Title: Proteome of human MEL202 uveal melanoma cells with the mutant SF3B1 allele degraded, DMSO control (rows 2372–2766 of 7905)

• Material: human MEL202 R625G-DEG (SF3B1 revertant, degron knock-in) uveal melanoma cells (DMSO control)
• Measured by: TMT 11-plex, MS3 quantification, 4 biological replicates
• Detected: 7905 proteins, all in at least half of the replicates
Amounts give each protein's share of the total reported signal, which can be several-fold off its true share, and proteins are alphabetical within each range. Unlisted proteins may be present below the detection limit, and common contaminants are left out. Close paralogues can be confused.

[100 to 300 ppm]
• A0A0C4DFX4 – Snf2 related CREBBP activator protein
• ABCD1 – ATP-binding cassette sub-family D member 1 [P33897]
• ABCF3 – ATP-binding cassette sub-family F member 3 [Q9NUQ8]
• ABI1 – Abl interactor 1 [Q8IZP0]
• ABLIM1 – Actin-binding LIM protein 1 [O14639]
• ACBD6 – Acyl-CoA-binding domain-containing protein 6 [Q9BR61]
• ACOT13 – Acyl-coenzyme A thioesterase 13 [Q9NPJ3]
• ADAM9 – Disintegrin and metalloproteinase domain-containing protein 9 [Q13443]
• ADD2 – Beta-adducin [P35612]
• AFG2B – ATPase family gene 2 protein homolog B [Q9BVQ7]
• AKAP13 – A-kinase anchor protein 13 [Q12802]
• AKR1A1 – Aldo-keto reductase family 1 member A1 [P14550]
• AKT1 – RAC-alpha serine/threonine-protein kinase [P31749]
• ANAPC5 – Anaphase-promoting complex subunit 5 [Q9UJX4]
• ANXA7 – Annexin A7 [P20073]
• AP1S2 – AP-1 complex subunit sigma-2 [P56377]
• APPL1 – DCC-interacting protein 13-alpha [Q9UKG1]
• ARHGAP5 – Rho GTPase-activating protein 5 [Q13017]
• ARHGEF11 – Rho guanine nucleotide exchange factor 11 [O15085]
• ARK2N – Protein ARK2N [Q96B23]
• ATAD3B – ATPase family AAA domain-containing protein 3B [Q5T9A4]
• ATG7 – Ubiquitin-like modifier-activating enzyme ATG7 [O95352]
• BAIAP2L1 – BAR/IMD domain-containing adapter protein 2-like 1 [Q9UHR4]
• BCAN – Brevican core protein [Q96GW7]
• BCS1L – Mitochondrial chaperone BCS1 [Q9Y276]
• BRAT1 – Integrator complex assembly factor BRAT1 [Q6PJG6]
• BROX – BRO1 domain-containing protein BROX [Q5VW32]
• BUD31 – Protein BUD31 homolog [P41223]
• CAMK2D – Calcium/calmodulin-dependent protein kinase type II subunit delta [Q13557]
• CCDC93 – Coiled-coil domain-containing protein 93 [Q567U6]
• CCZ1B – Vacuolar fusion protein CCZ1 homolog B [P86790]
• CDCA2 – Cell division cycle-associated protein 2 [Q69YH5]
• CDK5 – Cyclin-dependent kinase 5 [Q00535]
• CDK9 – Cyclin-dependent kinase 9 [P50750]
• CDV3 – Protein CDV3 homolog [Q9UKY7]
• CDYL – Chromodomain Y-like protein [Q9Y232]
• CFAP298 – Cilia- and flagella-associated protein 298 [P57076]
• CHLSN – Protein cholesin [Q9BRJ6]
• CHML – Rab proteins geranylgeranyltransferase component A 2 [P26374]
• CKMT1A – Creatine kinase U-type, mitochondrial [P12532]
• CLIP2 – CAP-Gly domain-containing linker protein 2 [Q9UDT6]
• CMAS – N-acylneuraminate cytidylyltransferase [Q8NFW8]
• COLGALT2 – Procollagen galactosyltransferase 2 [Q8IYK4]
• CORO7 – Coronin-7 [P57737]
• CPSF4 – Cleavage and polyadenylation specificity factor subunit 4 [O95639]
• CRAT – Carnitine O-acetyltransferase [P43155]
• CREBBP – CREB-binding protein [Q92793]
• CSNK1A1 – Casein kinase I isoform alpha [P48729]
• CWC27 – Spliceosome-associated protein CWC27 homolog [Q6UX04]
• CXADR – Coxsackievirus and adenovirus receptor [P78310]
• CYB5A – Cytochrome b5 [P00167]
• DCTPP1 – dCTP pyrophosphatase 1 [Q9H773]
• DDX28 – Probable ATP-dependent RNA helicase DDX28 [Q9NUL7]
• DDX49 – Probable ATP-dependent RNA helicase DDX49 [Q9Y6V7]
• DHCR24 – Delta(24)-sterol reductase [Q15392]
• DLST – Dihydrolipoyllysine-residue succinyltransferase component of 2-oxoglutarate dehydrogenase complex, mitochondrial [P36957]
• DMXL1 – DmX-like protein 1 [Q9Y485]
• DMXL2 – DmX-like protein 2 [Q8TDJ6]
• DNMT3A – DNA (cytosine-5)-methyltransferase 3A [Q9Y6K1]
• DOCK5 – Dedicator of cytokinesis protein 5 [Q9H7D0]
• DVL2 – Segment polarity protein dishevelled homolog DVL-2 [O14641]
• ELMO2 – Engulfment and cell motility protein 2 [Q96JJ3]
• ENO3 – Beta-enolase [P13929]
• ETFDH – Electron transfer flavoprotein-ubiquinone oxidoreductase, mitochondrial [Q16134]
• EXTL3 – Exostosin-like 3 [O43909]
• FAM3C – Protein FAM3C [Q92520]
• FARP1 – FERM, ARHGEF and pleckstrin domain-containing protein 1 [Q9Y4F1]
• FECH – Ferrochelatase, mitochondrial [P22830]
• FIP1L1 – Pre-mRNA 3'-end-processing factor FIP1 [Q6UN15]
• FKBP11 – Peptidyl-prolyl cis-trans isomerase FKBP11 [Q9NYL4]
• FKBP7 – Peptidyl-prolyl cis-trans isomerase FKBP7 [Q9Y680]
• FSAF1 – 40S small subunit processome assembly factor 1 [Q8NDD1]
• FUCA2 – Plasma alpha-L-fucosidase [Q9BTY2]
• GAA – Lysosomal alpha-glucosidase [P10253]
• GALM – Galactose mutarotase [Q96C23]
• GALNT7 – N-acetylgalactosaminyltransferase 7 [Q86SF2]
• GNG11 – Guanine nucleotide-binding protein G(I)/G(S)/G(O) subunit gamma-11 [P61952]
• GSDME – Gasdermin-E [O60443]
• GTF2B – Transcription initiation factor IIB [Q00403]
• GTF2H1 – General transcription factor IIH subunit 1 [P32780]
• GTPBP1 – GTP-binding protein 1 [O00178]
• H1-0 – Histone H1.0 [P07305]
• HAUS6 – HAUS augmin-like complex subunit 6 [Q7Z4H7]
• HMCES – Abasic site processing protein HMCES [Q96FZ2]
• HMCN1 – Hemicentin-1 [Q96RW7]
• HMGCL – Hydroxymethylglutaryl-CoA lyase, mitochondrial [P35914]
• HOMER3 – Homer protein homolog 3 [Q9NSC5]
• HPCAL1 – Hippocalcin-like protein 1 [P37235]
• ICAM1 – Intercellular adhesion molecule 1 [P05362]
• IGSF3 – Immunoglobulin superfamily member 3 [O75054]
• ILKAP – Integrin-linked kinase-associated serine/threonine phosphatase 2C [Q9H0C8]
• ILVBL – 2-hydroxyacyl-CoA lyase 2 [A1L0T0]
• INTS9 – Integrator complex subunit 9 [Q9NV88]
• IRF2BP2 – Interferon regulatory factor 2-binding protein 2 [Q7Z5L9]
• IRGQ – Immunity-related GTPase family Q protein [Q8WZA9]
• ISG20L2 – Interferon-stimulated 20 kDa exonuclease-like 2 [Q9H9L3]
• ISYNA1 – Inositol-3-phosphate synthase 1 [Q9NPH2]
• JPT2 – Jupiter microtubule associated homolog 2 [Q9H910]
• KCNAB2 – Voltage-gated potassium channel subunit beta-2 [Q13303]
• KDM2A – Lysine-specific demethylase 2A [Q9Y2K7]
• KHDRBS3 – KH domain-containing, RNA-binding, signal transduction-associated protein 3 [O75525]
• KRI1 – Protein KRI1 homolog [Q8N9T8]
• KYAT3 – Kynurenine--oxoglutarate transaminase 3 [Q6YP21]
• LAMP1 – Lysosome-associated membrane glycoprotein 1 [P11279]
• LBR – Delta(14)-sterol reductase LBR [Q14739]
• LDAH – Lipid droplet-associated hydrolase [Q9H6V9]
• LEMD2 – LEM domain-containing protein 2 [Q8NC56]
• LEO1 – RNA polymerase-associated protein LEO1 [Q8WVC0]
• LPIN1 – Phosphatidate phosphatase LPIN1 [Q14693]
• LSM6 – U6 snRNA-associated Sm-like protein LSm6 [P62312]
• MAEA – E3 ubiquitin-protein transferase MAEA [Q7L5Y9]
• MATN2 – Matrilin-2 [O00339]
• MBD3 – Methyl-CpG-binding domain protein 3 [O95983]
• MCC – Colorectal mutant cancer protein [P23508]
• MCCC1 – Methylcrotonoyl-CoA carboxylase subunit alpha, mitochondrial [Q96RQ3]
• MED14 – Mediator of RNA polymerase II transcription subunit 14 [O60244]
• MIOS – GATOR2 complex protein MIOS [Q9NXC5]
• MKLN1 – Muskelin [Q9UL63]
• MOGS – Mannosyl-oligosaccharide glucosidase [Q13724]
• MORC3 – MORC family CW-type zinc finger protein 3 [Q14149]
• MOSPD2 – Motile sperm domain-containing protein 2 [Q8NHP6]
• MPST – 3-mercaptopyruvate sulfurtransferase [P25325]
• MRPL19 – Large ribosomal subunit protein bL19m [P49406]
• MRPL2 – Large ribosomal subunit protein uL2m [Q5T653]
• MRPL38 – Large ribosomal subunit protein mL38 [Q96DV4]
• MRPL43 – Large ribosomal subunit protein mL43 [Q8N983]
• MRPL50 – Large ribosomal subunit protein mL50 [Q8N5N7]
• MRPS30 – Large ribosomal subunit protein mL65 [Q9NP92]
• MRPS5 – Small ribosomal subunit protein uS5m [P82675]
• MRRF – Ribosome-recycling factor, mitochondrial [Q96E11]
• MSI1 – RNA-binding protein Musashi homolog 1 [O43347]
• MTHFS – 5-formyltetrahydrofolate cyclo-ligase [P49914]
• MTPAP – Poly(A) RNA polymerase, mitochondrial [Q9NVV4]
• MYL6B – Myosin light chain 6B [P14649]
• MYO1E – Unconventional myosin-Ie [Q12965]
• NCOR1 – Nuclear receptor corepressor 1 [O75376]
• NDUFA13 – NADH dehydrogenase [ubiquinone] 1 alpha subcomplex subunit 13 [Q9P0J0]
• NDUFAB1 – Acyl carrier protein, mitochondrial [O14561]
• NDUFB7 – NADH dehydrogenase [ubiquinone] 1 beta subcomplex subunit 7 [P17568]
• NDUFS6 – NADH dehydrogenase [ubiquinone] iron-sulfur protein 6, mitochondrial [O75380]
• NEK9 – Serine/threonine-protein kinase Nek9 [Q8TD19]
• NELFA – Negative elongation factor A [Q9H3P2]
• NFIC – Nuclear factor 1 C-type [P08651]
• NHERF2 – Na(+)/H(+) exchange regulatory cofactor NHE-RF2 [Q15599]
• NHLRC2 – NHL repeat-containing protein 2 [Q8NBF2]
• NIPSNAP1 – Protein NipSnap homolog 1 [Q9BPW8]
• NIPSNAP3A – Protein NipSnap homolog 3A [Q9UFN0]
• NRAS – GTPase NRas [P01111]
• NSA2 – Ribosome biogenesis protein NSA2 homolog [O95478]
• NT5C2 – Cytosolic purine 5'-nucleotidase [P49902]
• NTPCR – Cancer-related nucleoside-triphosphatase [Q9BSD7]
• NUCB2 – Nucleobindin-2 [P80303]
• NUDCD3 – NudC domain-containing protein 3 [Q8IVD9]
• NUSAP1 – Nucleolar and spindle-associated protein 1 [Q9BXS6]
• OPTN – Optineurin [Q96CV9]
• OTUD6B – Deubiquitinase OTUD6B [Q8N6M0]
• OXSR1 – Serine/threonine-protein kinase OSR1 [O95747]
• PANK4 – 4'-phosphopantetheine phosphatase [Q9NVE7]
• PARD3 – Partitioning defective 3 homolog [Q8TEW0]
• PCID2 – PCI domain-containing protein 2 [Q5JVF3]
• PCYT2 – Ethanolamine-phosphate cytidylyltransferase [Q99447]
• PDHX – Pyruvate dehydrogenase protein X component, mitochondrial [O00330]
• PHC2 – Polyhomeotic-like protein 2 [Q8IXK0]
• PICALM – Phosphatidylinositol-binding clathrin assembly protein [Q13492]
• PIGT – GPI-anchor transamidase component PIGT [Q969N2]
• PLBD2 – Putative phospholipase B-like 2 [Q8NHP8]
• PLCB3 – 1-phosphatidylinositol 4,5-bisphosphate phosphodiesterase beta-3 [Q01970]
• PNO1 – RNA-binding protein PNO1 [Q9NRX1]
• POFUT1 – GDP-fucose protein O-fucosyltransferase 1 [Q9H488]
• PPAN-P2RY11 – HCG2039996 [A0A0B4J1V8]
• PPFIA1 – Liprin-alpha-1 [Q13136]
• PPFIBP2 – Liprin-beta-2 [Q8ND30]
• PPP1R21 – Protein phosphatase 1 regulatory subunit 21 [Q6ZMI0]
• PPP2R5E – Serine/threonine-protein phosphatase 2A 56 kDa regulatory subunit epsilon isoform [Q16537]
• PPP3R1 – Calcineurin subunit B type 1 [P63098]
• PRC1 – Protein regulator of cytokinesis 1 [O43663]
• PRKAR2A – cAMP-dependent protein kinase type II-alpha regulatory subunit [P13861]
• PRKCD – Protein kinase C delta type [Q05655]
• PRPF38A – Pre-mRNA-splicing factor 38A [Q8NAV1]
• PSMB2 – Proteasome subunit beta type-2 [P49721]
• PSMB6 – Proteasome subunit beta type-6 [P28072]
• PTGES2 – Prostaglandin E synthase 2 [Q9H7Z7]
• PURB – Transcriptional regulator protein Pur-beta [Q96QR8]
• QDPR – Dihydropteridine reductase [P09417]
• QSOX2 – Sulfhydryl oxidase 2 [Q6ZRP7]
• RAB21 – Ras-related protein Rab-21 [Q9UL25]
• RAB23 – Ras-related protein Rab-23 [Q9ULC3]
• RAB3D – Ras-related protein Rab-3D [O95716]
• RDH11 – Retinol dehydrogenase 11 [Q8TC12]
• RIOK1 – Serine/threonine-protein kinase RIO1 [Q9BRS2]
• RPA3 – Replication protein A 14 kDa subunit [P35244]
• RPAP1 – RNA polymerase II-associated protein 1 [Q9BWH6]
• RPL34 – Large ribosomal subunit protein eL34 [P49207]
• RPL36A – Large ribosomal subunit protein eL42 [P83881]
• RPP38 – Ribonuclease P protein subunit p38 [P78345]
• RPRD1B – Regulation of nuclear pre-mRNA domain-containing protein 1B [Q9NQG5]
• RPS14 – Small ribosomal subunit protein uS11 [P62263]
• RRAS2 – Ras-related protein R-Ras2 [P62070]
• RSU1 – Ras suppressor protein 1 [Q15404]
• RTCA – RNA 3'-terminal phosphate cyclase [O00442]
• RTF2 – Replication termination factor 2 [Q9BY42]
• SAMD4B – Protein Smaug homolog 2 [Q5PRF9]
• SASH1 – SAM and SH3 domain-containing protein 1 [O94885]
• SCAF1 – Splicing factor, arginine/serine-rich 19 [Q9H7N4]
• SCYL1 – N-terminal kinase-like protein [Q96KG9]
• SEC24A – Protein transport protein Sec24A [O95486]
• SENP3 – Sentrin-specific protease 3 [Q9H4L4]
• SETDB1 – Histone-lysine N-methyltransferase SETDB1 [Q15047]
• SF3A2 – Splicing factor 3A subunit 2 [Q15428]
• SLC7A5 – Large neutral amino acids transporter small subunit 1 [Q01650]
• SLU7 – Pre-mRNA-splicing factor SLU7 [O95391]
• SMARCD1 – SWI/SNF-related matrix-associated actin-dependent regulator of chromatin subfamily D member 1 [Q96GM5]
• SMC5 – Structural maintenance of chromosomes protein 5 [Q8IY18]
• SMPD4 – Sphingomyelin phosphodiesterase 4 [Q9NXE4]
• SNF8 – Vacuolar-sorting protein SNF8 [Q96H20]
• SNX3 – Sorting nexin-3 [O60493]
• SPAG5 – Sperm-associated antigen 5 [Q96R06]
• SPATS2L – SPATS2-like protein [Q9NUQ6]
• SPCS2 – Signal peptidase complex subunit 2 [Q15005]
• SPR – Sepiapterin reductase [P35270]
• SPTBN2 – Spectrin beta chain, non-erythrocytic 2 [O15020]
• SREK1 – Splicing regulatory glutamine/lysine-rich protein 1 [Q8WXA9]
• SSBP1 – Single-stranded DNA-binding protein, mitochondrial [Q04837]
• STAT6 – Signal transducer and activator of transcription 6 [P42226]
• STK3 – Serine/threonine-protein kinase 3 [Q13188]
• STK4 – Serine/threonine-protein kinase 4 [Q13043]
• SUDS3 – Sin3 histone deacetylase corepressor complex component SDS3 [Q9H7L9]
• SUZ12 – Polycomb protein SUZ12 [Q15022]
• TANC1 – Protein TANC1 [Q9C0D5]
• TBC1D5 – TBC1 domain family member 5 [Q92609]
• TDG – G/T mismatch-specific thymine DNA glycosylase [Q13569]
• TEX2 – Testis-expressed protein 2 [Q8IWB9]
• TEX264 – Testis-expressed protein 264 [Q9Y6I9]
• TGOLN2 – Trans-Golgi network integral membrane protein 2 [O43493]
• THOC7 – THO complex subunit 7 [Q6I9Y2]
• TNS3 – Tensin-3 [Q68CZ2]
• TOLLIP – Toll-interacting protein [Q9H0E2]
• TOX4 – TOX high mobility group box family member 4 [O94842]
• TPMT – Thiopurine S-methyltransferase [P51580]
• TRIP6 – Thyroid receptor-interacting protein 6 [Q15654]
• TRMT1 – tRNA (guanine(26)-N(2))-dimethyltransferase [Q9NXH9]
• TTK – Dual specificity protein kinase TTK [P33981]
• TUBG1 – Tubulin gamma-1 chain [P23258]
• TXLNG – Gamma-taxilin [Q9NUQ3]
• UBR1 – E3 ubiquitin-protein ligase UBR1 [Q8IWV7]
• UQCRQ – Cytochrome b-c1 complex subunit 8 [O14949]
• WASH2P – WAS protein family homolog 2 [Q6VEQ5]
• WDR46 – WD repeat-containing protein 46 [O15213]
• ZNF598 – E3 ubiquitin-protein ligase ZNF598 [Q86UK7]

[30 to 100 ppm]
• ABHD16A – Phosphatidylserine lipase ABHD16A [O95870]
• ABL1 – Tyrosine-protein kinase ABL1 [P00519]
• AK1 – Adenylate kinase isoenzyme 1 [P00568]
• ALDH16A1 – Aldehyde dehydrogenase family 16 member A1 [Q8IZ83]
• AS3MT – Arsenite methyltransferase [Q9HBK9]
• ATAD1 – Outer mitochondrial transmembrane helix translocase [Q8NBU5]
• ATG3 – Ubiquitin-like-conjugating enzyme ATG3 [Q9NT62]
• ATP6V0D1 – V-type proton ATPase subunit d 1 [P61421]
• ATP6V1D – V-type proton ATPase subunit D [Q9Y5K8]
• B3GLCT – Beta-1,3-glucosyltransferase [Q6Y288]
• BLM – RecQ-like DNA helicase BLM [P54132]
• BRD7 – Bromodomain-containing protein 7 [Q9NPI1]
• BRPF1 – Peregrin [P55201]
• C3 – Complement C3 [P01024]
• CAMKK2 – Calcium/calmodulin-dependent protein kinase kinase 2 [Q96RR4]
• CANT1 – Soluble calcium-activated nucleotidase 1 [Q8WVQ1]
• CASC3 – Protein CASC3 [O15234]
• CBFB – Core-binding factor subunit beta [Q13951]
• CBR3 – Carbonyl reductase [NADPH] 3 [O75828]
• CD59 – CD59 glycoprotein [P13987]
• CLPTM1 – Putative lipid scramblase CLPTM1 [O96005]
• CNTNAP1 – Contactin-associated protein 1 [P78357]
• COG2 – Conserved oligomeric Golgi complex subunit 2 [Q14746]
• COG3 – Conserved oligomeric Golgi complex subunit 3 [Q96JB2]
• COG5 – Conserved oligomeric Golgi complex subunit 5 [Q9UP83]
• CPSF7 – Cleavage and polyadenylation specificity factor subunit 7 [Q8N684]
• DCXR – L-xylulose reductase [Q7Z4W1]
• DDRGK1 – DDRGK domain-containing protein 1 [Q96HY6]
• DDX51 – ATP-dependent RNA helicase DDX51 [Q8N8A6]
• DENND2B – DENN domain-containing protein 2B [P78524]
• DNAJA3 – DnaJ homolog subfamily A member 3, mitochondrial [Q96EY1]
• DNAJC19 – Mitochondrial import inner membrane translocase subunit TIM14 [Q96DA6]
• EIF2D – Eukaryotic translation initiation factor 2D [P41214]
• ELOB – Elongin-B [Q15370]
• ELP2 – Elongator complex protein 2 [Q6IA86]
• ENO2 – Gamma-enolase [P09104]
• EPDR1 – Mammalian ependymin-related protein 1 [Q9UM22]
• ERCC6L – DNA excision repair protein ERCC-6-like [Q2NKX8]
• FAR1 – Fatty acyl-CoA reductase 1 [Q8WVX9]
• FNBP4 – Formin-binding protein 4 [Q8N3X1]
• FRG1 – Protein FRG1 [Q14331]
• GALK1 – Galactokinase [P51570]
• GINS1 – DNA replication complex GINS protein PSF1 [Q14691]
• GOLGA1 – Golgin subfamily A member 1 [Q92805]
• GOLM1 – Golgi membrane protein 1 [Q8NBJ4]
• GPATCH8 – G patch domain-containing protein 8 [Q9UKJ3]
• HELZ2 – 3'-5' exoribonuclease HELZ2 [Q9BYK8]
• HSF1 – Heat shock factor protein 1 [Q00613]
• ILK – Scaffold protein ILK [Q13418]
• INPP5K – Inositol polyphosphate 5-phosphatase K [Q9BT40]
• INTS6 – Integrator complex subunit 6 [Q9UL03]
• IPO8 – Importin-8 [O15397]
• LAMTOR5 – Ragulator complex protein LAMTOR5 [O43504]
• LIMCH1 – LIM and calponin homology domains-containing protein 1 [Q9UPQ0]
• LRCH3 – DISP complex protein LRCH3 [Q96II8]
• LRRC57 – Leucine-rich repeat-containing protein 57 [Q8N9N7]
• LTV1 – Protein LTV1 homolog [Q96GA3]
• MAK16 – Protein MAK16 homolog [Q9BXY0]
• MAPKAPK2 – MAP kinase-activated protein kinase 2 [P49137]
• METTL2A – tRNA N(3)-cytidine methyltransferase METTL2A [Q96IZ6]
• MOCS3 – Adenylyltransferase and sulfurtransferase MOCS3 [O95396]
• MRPL24 – Large ribosomal subunit protein uL24m [Q96A35]
• MRPL27 – Large ribosomal subunit protein bL27m [Q9P0M9]
• MRPL3 – Large ribosomal subunit protein uL3m [P09001]
• NANS – N-acetylneuraminate-9-phosphate synthase [Q9NR45]
• NBAS – NBAS subunit of NRZ tethering complex [A2RRP1]
• NCK2 – Cytoplasmic protein NCK2 [O43639]
• NDUFA7 – NADH dehydrogenase [ubiquinone] 1 alpha subcomplex subunit 7 [O95182]
• NDUFB6 – NADH dehydrogenase [ubiquinone] 1 beta subcomplex subunit 6 [O95139]
• NDUFB9 – NADH dehydrogenase [ubiquinone] 1 beta subcomplex subunit 9 [Q9Y6M9]
• NDUFC2 – NADH dehydrogenase [ubiquinone] 1 subunit C2 [O95298]
• NELFCD – Negative elongation factor C/D [Q8IXH7]
• NOL10 – Nucleolar protein 10 [Q9BSC4]
• NSMCE2 – E3 SUMO-protein ligase NSE2 [Q96MF7]
• NXN – Nucleoredoxin [Q6DKJ4]
• OSBPL1A – Oxysterol-binding protein-related protein 1 [Q9BXW6]
• PALD1 – Paladin [Q9ULE6]
• PCDH7 – Protocadherin-7 [O60245]
• PHAX – Phosphorylated adapter RNA export protein [Q9H814]
• PHLDB1 – Pleckstrin homology-like domain family B member 1 [Q86UU1]
• PIGS – GPI-anchor transamidase component PIGS [Q96S52]
• PLPBP – Pyridoxal phosphate homeostasis protein [O94903]
• POLR2G – DNA-directed RNA polymerase II subunit RPB7 [P62487]
• POLRMT – DNA-directed RNA polymerase, mitochondrial [O00411]
• POMK – Protein O-mannose kinase [Q9H5K3]
• PPIL4 – Peptidyl-prolyl cis-trans isomerase-like 4 [Q8WUA2]
• PPP2R3A – Serine/threonine-protein phosphatase 2A regulatory subunit B'' subunit alpha [Q06190]
• PRCP – Lysosomal Pro-X carboxypeptidase [P42785]
• PRKRIP1 – PRKR-interacting protein 1 [Q9H875]
• PRRC2B – Protein PRRC2B [Q5JSZ5]
• PSME3IP1 – PSME3-interacting protein [Q9GZU8]
• PSPH – Phosphoserine phosphatase [P78330]
• PTRH2 – Peptidyl-tRNA hydrolase 2, mitochondrial [Q9Y3E5]
• PTRHD1 – Putative peptidyl-tRNA hydrolase PTRHD1 [Q6GMV3]
• QNG1 – Queuosine 5'-phosphate N-glycosylase/hydrolase [Q5T6V5]
• QRICH1 – Transcriptional regulator QRICH1 [Q2TAL8]
• RAVER1 – Ribonucleoprotein PTB-binding 1 [Q8IY67]
• RBBP4 – Histone-binding protein RBBP4 [Q09028]
• RBM15B – Putative RNA-binding protein 15B [Q8NDT2]
• RPRD1A – Regulation of nuclear pre-mRNA domain-containing protein 1A [Q96P16]
• RPS27 – Small ribosomal subunit protein eS27 [P42677]
• RSBN1 – Lysine-specific demethylase 9 [Q5VWQ0]
• RUSF1 – RUS family member 1 [Q96GQ5]
• SAAL1 – Protein SAAL1 [Q96ER3]
• SCLY – Selenocysteine lyase [Q96I15]
• SDHC – Succinate dehydrogenase cytochrome b560 subunit, mitochondrial [Q99643]
• SEC62 – Translocation protein SEC62 [Q99442]
• SERPINF1 – Pigment epithelium-derived factor [P36955]
• SETD3 – Actin-histidine N-methyltransferase [Q86TU7]
• SF3B5 – Splicing factor 3B subunit 5 [Q9BWJ5]
• SLC25A22 – Mitochondrial glutamate carrier 1 [Q9H936]
• SNAP23 – Synaptosomal-associated protein 23 [O00161]
• SNTB1 – Beta-1-syntrophin [Q13884]
• SNU13 – NHP2-like protein 1 [P55769]
• SPOUT1 – 28S rRNA (uridine-N(3))-methyltransferase [Q5T280]
• SRA1 – Steroid receptor RNA activator 1 [Q9HD15]
• SRC – Proto-oncogene tyrosine-protein kinase Src [P12931]
• SRSF10 – Serine/arginine-rich splicing factor 10 [O75494]
• SUN2 – SUN domain-containing protein 2 [Q9UH99]
• SYNE1 – Nesprin-1 [Q8NF91]
• SYNJ1 – Synaptojanin-1 [O43426]
• TBC1D15 – TBC1 domain family member 15 [Q8TC07]
• TBCB – Tubulin-folding cofactor B [Q99426]
• TCAF1 – TRPM8 channel-associated factor 1 [Q9Y4C2]
• TES – Testin [Q9UGI8]
• TGS1 – Trimethylguanosine synthase [Q96RS0]
• TLK2 – Serine/threonine-protein kinase tousled-like 2 [Q86UE8]
• TRIM47 – E3 ubiquitin-protein ligase TRIM47 [Q96LD4]
• TRIP13 – Pachytene checkpoint protein 2 homolog [Q15645]
• TRNT1 – CCA tRNA nucleotidyltransferase 1, mitochondrial [Q96Q11]
• TTC19 – Tetratricopeptide repeat protein 19, mitochondrial [Q6DKK2]
• TTC4 – Tetratricopeptide repeat protein 4 [O95801]
• TTI1 – TELO2-interacting protein 1 homolog [O43156]
• TUBB6 – Tubulin beta-6 chain [Q9BUF5]
• UBE2S – Ubiquitin-conjugating enzyme E2 S [Q16763]
• UBL4A – Ubiquitin-like protein 4A [P11441]
• UPF2 – Regulator of nonsense transcripts 2 [Q9HAU5]
• UQCRB – Cytochrome b-c1 complex subunit 7 [P14927]
• VAC14 – Protein VAC14 homolog [Q08AM6]
• VGF – Neurosecretory protein VGF [O15240]
• VPS36 – Vacuolar protein-sorting-associated protein 36 [Q86VN1]
• VPS52 – Vacuolar protein sorting-associated protein 52 homolog [Q8N1B4]
• WBP4 – WW domain-binding protein 4 [O75554]
• WDR44 – WD repeat-containing protein 44 [Q5JSH3]
• WRNIP1 – ATPase WRNIP1 [Q96S55]
• YEATS2 – YEATS domain-containing protein 2 [Q9ULM3]